**Tc00.1047053506367.30 acireductone dioxygenase (Fe(2+)-requiring), Trypanosoma cruzi**

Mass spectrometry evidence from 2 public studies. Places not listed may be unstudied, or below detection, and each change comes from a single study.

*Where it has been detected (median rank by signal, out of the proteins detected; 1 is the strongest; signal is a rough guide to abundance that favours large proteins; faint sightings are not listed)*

- epimastigotes	#87 of 7500 (1 study)
- trypomastigotes	#81 of 3400 (1 study)
- amastigotes	#130 of 4700 (1 study)
- cultured cells	#160 of 1900 (1 study)
- cultured cells	#490 of 1900 (1 study)